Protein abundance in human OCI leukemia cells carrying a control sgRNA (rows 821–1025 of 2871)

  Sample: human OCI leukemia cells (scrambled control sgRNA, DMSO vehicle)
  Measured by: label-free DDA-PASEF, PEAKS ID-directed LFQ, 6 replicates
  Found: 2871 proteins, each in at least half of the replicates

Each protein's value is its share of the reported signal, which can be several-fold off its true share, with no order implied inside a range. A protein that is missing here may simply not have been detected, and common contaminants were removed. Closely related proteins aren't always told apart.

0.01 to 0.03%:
symbol,protein name
ACADVL,"Very long-chain specific acyl-CoA dehydrogenase, mitochondrial"
ADRM1,Proteasomal ubiquitin receptor ADRM1
ANPEP,Aminopeptidase N
ANXA4,Annexin A4
APRT,Adenine phosphoribosyltransferase
ARHGEF1,Rho guanine nucleotide exchange factor 1
ATP6V1A,V-type proton ATPase catalytic subunit A
ATXN2L,Ataxin-2-like protein
BASP1,Brain acid soluble protein 1
BMS1,Ribosome biogenesis protein BMS1 homolog
BTF3L4,Transcription factor BTF3 homolog 4
CARHSP1,Calcium-regulated heat-stable protein 1
CBX3,Chromobox protein homolog 3
CEBPB,CCAAT/enhancer-binding protein beta
CEBPZ,CCAAT/enhancer-binding protein zeta
CES1P1,Putative inactive carboxylesterase 4
CLEC2B,C-type lectin domain family 2 member B
CNP,"2',3'-cyclic-nucleotide 3'-phosphodiesterase"
COPS4,COP9 signalosome complex subunit 4
COPZ1,Coatomer subunit zeta-1
COX4I1,"Cytochrome c oxidase subunit 4 isoform 1, mitochondrial"
CPNE3,Copine-3
CPSF7,Cleavage and polyadenylation specificity factor subunit 7
CS,"Citrate synthase, mitochondrial"
CSNK2B,Casein kinase II subunit beta
CWC15,Spliceosome-associated protein CWC15 homolog
DCTN1,Dynactin subunit 1
DDT,D-dopachrome decarboxylase
DECR1,"2,4-dienoyl-CoA reductase [(3E)-enoyl-CoA-producing], mitochondrial"
DEF6,Differentially expressed in FDCP 6 homolog
DIAPH1,Protein diaphanous homolog 1
DIDO1,Death-inducer obliterator 1
DNAJA2,DnaJ homolog subfamily A member 2
DYNC1I2,Cytoplasmic dynein 1 intermediate chain 2
EIF1AX,"Eukaryotic translation initiation factor 1A, X-chromosomal"
EIF2B5,Translation initiation factor eIF2B subunit epsilon
EIF2S1,Eukaryotic translation initiation factor 2 subunit 1
EIF3G,Eukaryotic translation initiation factor 3 subunit G
EIF3L,Eukaryotic translation initiation factor 3 subunit L
EIF4G2,Eukaryotic translation initiation factor 4 gamma 2
EIF4H,Eukaryotic translation initiation factor 4H
ELF2,ETS-related transcription factor Elf-2
ERLIN1,Erlin-1
ERP44,Endoplasmic reticulum resident protein 44
FAM107B,Protein FAM107B
FAM98A,Protein FAM98A
FLNB,Filamin-B
FMNL1,Formin-like protein 1
FUBP3,Far upstream element-binding protein 3
GATD3,"Glutamine amidotransferase-like class 1 domain-containing protein 3, mitochondrial"
GFM1,"Elongation factor G, mitochondrial"
GFUS,GDP-L-fucose synthase
GIGYF2,GRB10-interacting GYF protein 2
GLS,"Glutaminase kidney isoform, mitochondrial"
GLUD2,"Glutamate dehydrogenase 2, mitochondrial"
GLUL,Glutamine synthetase
GNG5,Guanine nucleotide-binding protein G(I)/G(S)/G(O) subunit gamma-5
GNL2,Nucleolar GTP-binding protein 2
GOT1,"Aspartate aminotransferase, cytoplasmic"
GPD2,"Glycerol-3-phosphate dehydrogenase, mitochondrial"
GPX4,Phospholipid hydroperoxide glutathione peroxidase GPX4
GSPT1,Eukaryotic peptide chain release factor GTP-binding subunit ERF3A
GTF2F1,General transcription factor IIF subunit 1
GTF2I,General transcription factor II-I
H1-10,Histone H1.10
HACD3,Very-long-chain (3R)-3-hydroxyacyl-CoA dehydratase 3
HMGB3,High mobility group protein B3
HS1BP3,HCLS1-binding protein 3
HSPB1,Heat shock protein beta-1
HUWE1,E3 ubiquitin-protein ligase HUWE1
IARS1,"Isoleucine--tRNA ligase, cytoplasmic"
IDI1,Isopentenyl-diphosphate Delta-isomerase 1
IFI16,Gamma-interferon-inducible protein 16
IGF2R,Cation-independent mannose-6-phosphate receptor
IKZF1,DNA-binding protein Ikaros
ILF2,Interleukin enhancer-binding factor 2
ILK,Scaffold protein ILK
IMPDH1,Inosine-5'-monophosphate dehydrogenase 1
INPP5D,"Phosphatidylinositol 3,4,5-trisphosphate 5-phosphatase 1"
ITGB1,Integrin beta-1
KPNA3,Importin subunit alpha-4
LARP1,La-related protein 1
LETM1,Mitochondrial proton/calcium exchanger protein
LPCAT1,Lysophosphatidylcholine acyltransferase 1
LRRC40,Leucine-rich repeat-containing protein 40
LRRC47,Leucine-rich repeat-containing protein 47
LRRFIP1,Leucine-rich repeat flightless-interacting protein 1
MAPKAPK3,MAP kinase-activated protein kinase 3
MARS1,"Methionine--tRNA ligase, cytoplasmic"
MBNL2,Muscleblind-like protein 2
METAP2,Methionine aminopeptidase 2
MRTO4,mRNA turnover protein 4 homolog
MT1X,Metallothionein-1X
MT2A,Metallothionein-2
NAE1,NEDD8-activating enzyme E1 regulatory subunit
NAP1L4,Nucleosome assembly protein 1-like 4
NKRF,NF-kappa-B-repressing factor
NNT,"NAD(P) transhydrogenase, mitochondrial"
NOP56,Nucleolar protein 56
NPC2,NPC intracellular cholesterol transporter 2
NSF,Vesicle-fusing ATPase
NSFL1C,NSFL1 cofactor p47
NSUN2,RNA cytosine C(5)-methyltransferase NSUN2
NUP93,Nuclear pore complex protein Nup93
OSTF1,Osteoclast-stimulating factor 1
OTUB1,Ubiquitin thioesterase OTUB1
PBK,Lymphokine-activated killer T-cell-originated protein kinase
PCBP2,Poly(rC)-binding protein 2
PCM1,Pericentriolar material 1 protein
PDK1,"[Pyruvate dehydrogenase (acetyl-transferring)] kinase isozyme 1, mitochondrial"
PDXK,Pyridoxal kinase
PFDN4,Prefoldin subunit 4
PGM2,Phosphopentomutase
PHF5A,PHD finger-like domain-containing protein 5A
PHF6,PHD finger protein 6
PHPT1,14 kDa phosphohistidine phosphatase
PITRM1,"Presequence protease, mitochondrial"
PMPCA,Mitochondrial-processing peptidase subunit alpha
PPIL1,Peptidyl-prolyl cis-trans isomerase-like 1
PPM1G,Protein phosphatase 1G
PPP1R18,Phostensin
PPP6C,Serine/threonine-protein phosphatase 6 catalytic subunit
PRDX4,Peroxiredoxin-4
PRKCSH,Glucosidase 2 subunit beta
PRMT1,Protein arginine N-methyltransferase 1
PRPF31,U4/U6 small nuclear ribonucleoprotein Prp31
PRPF6,Pre-mRNA-processing factor 6
PRRC2A,Protein PRRC2A
PSMA1,Proteasome subunit alpha type-1
PSMB7,Proteasome subunit beta type-7
PSMC6,26S proteasome regulatory subunit 10B
PSMD10,26S proteasome non-ATPase regulatory subunit 10
PSMD3,26S proteasome non-ATPase regulatory subunit 3
PSMD8,26S proteasome non-ATPase regulatory subunit 8
PSMD9,26S proteasome non-ATPase regulatory subunit 9
PSMG1,Proteasome assembly chaperone 1
PUM3,Pumilio homolog 3
PYGB,"Glycogen phosphorylase, brain form"
QARS1,Glutamine--tRNA ligase
RAB14,Ras-related protein Rab-14
RAB8A,Ras-related protein Rab-8A
RAC2,Ras-related C3 botulinum toxin substrate 2
RBM14,RNA-binding protein 14
RBM26,RNA-binding protein 26
RBM28,RNA-binding protein 28
RECQL,ATP-dependent DNA helicase Q1
RHOC,Rho-related GTP-binding protein RhoC
RIDA,2-iminobutanoate/2-iminopropanoate deaminase
RIF1,Telomere-associated protein RIF1
ROCK2,Rho-associated protein kinase 2
RPA2,Replication protein A 32 kDa subunit
RPL31,Large ribosomal subunit protein eL31
RPS27L,Ribosomal protein eS27-like
RRM2,Ribonucleoside-diphosphate reductase subunit M2
RTRAF,"RNA transcription, translation and transport factor protein"
SBDS,Ribosome maturation protein SBDS
SEC31A,Protein transport protein Sec31A
SEC61B,Protein transport protein Sec61 subunit beta
SERPINB2,Plasminogen activator inhibitor 2
SERPINB6,Serpin B6
SGTA,Small glutamine-rich tetratricopeptide repeat-containing protein alpha
SLC25A13,"Electrogenic aspartate/glutamate antiporter SLC25A13, mitochondrial"
SLK,STE20-like serine/threonine-protein kinase
SLTM,SAFB-like transcription modulator
SMARCA4,SWI/SNF-related matrix-associated actin-dependent regulator of chromatin subfamily A member 4
SNRNP40,U5 small nuclear ribonucleoprotein 40 kDa protein
SNRPB2,U2 small nuclear ribonucleoprotein B''
SNRPC,U1 small nuclear ribonucleoprotein C
SNX1,Sorting nexin-1
SNX2,Sorting nexin-2
SOD1,Superoxide dismutase [Cu-Zn]
SRP68,Signal recognition particle subunit SRP68
SRRM1,Serine/arginine repetitive matrix protein 1
SRSF1,Serine/arginine-rich splicing factor 1
SSR4,Translocon-associated protein subunit delta
STAT1,Signal transducer and activator of transcription 1-alpha/beta
STK10,Serine/threonine-protein kinase 10
SUCLA2,"Succinate--CoA ligase [ADP-forming] subunit beta, mitochondrial"
SUGT1,Protein SGT1 homolog
TARS1,"Threonine--tRNA ligase 1, cytoplasmic"
TBCB,Tubulin-folding cofactor B
TCOF1,Treacle protein
TECR,Very-long-chain enoyl-CoA reductase
TFG,Protein TFG
TIMM10,Mitochondrial import inner membrane translocase subunit Tim10
TIMM13,Mitochondrial import inner membrane translocase subunit Tim13
TMCO1,Calcium load-activated calcium channel
TMPO,"Lamina-associated polypeptide 2, isoform alpha"
TOMM70,Mitochondrial import receptor subunit TOM70
TRIM25,E3 ubiquitin/ISG15 ligase TRIM25
TRIR,Telomerase RNA component interacting RNase
TSNAX,Translin-associated protein X
TUBA4A,Tubulin alpha-4A chain
TXNL1,Thioredoxin-like protein 1
TXNRD1,"Thioredoxin reductase 1, cytoplasmic"
UBE2V2,Ubiquitin-conjugating enzyme E2 variant 2
UTP3,Something about silencing protein 10
VAPA,Vesicle-associated membrane protein-associated protein A
VPS25,Vacuolar protein-sorting-associated protein 25
WBP11,WW domain-binding protein 11
WDR18,WD repeat-containing protein 18
XPO1,Exportin-1
XPO5,Exportin-5
YWHAH,14-3-3 protein eta
ZC3HAV1,Zinc finger CCCH-type antiviral protein 1